# Drosophila melanogaster bchs (Blue cheese) [Q9VML2]

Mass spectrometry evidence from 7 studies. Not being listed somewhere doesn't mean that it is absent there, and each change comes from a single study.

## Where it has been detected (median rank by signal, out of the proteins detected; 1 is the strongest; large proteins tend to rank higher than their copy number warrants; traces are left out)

* head — rank 1200 of 5300 (3 studies, 850 to 2200)
* prepupa — rank 2400 of 6900 (1 study)
* S2R+ cells — rank 3000 of 4300 (1 study)

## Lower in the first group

* POLγ exonuclease-deficient mtDNA mutator vs tamas wild-type control — fat body of third instar Drosophila melanogaster larvae — 1.6× (n=4)
* heterozygous dilp1 mutation vs mtDNA mutator alone — whole third instar Drosophila melanogaster larvae — 1.6× (n=4)

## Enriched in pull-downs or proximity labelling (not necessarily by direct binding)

* anti-BRP immunoprecipitation vs IgG control — immunoprecipitates from synaptosome preparations of adult Drosophila melanogaster heads — 15× (n=4)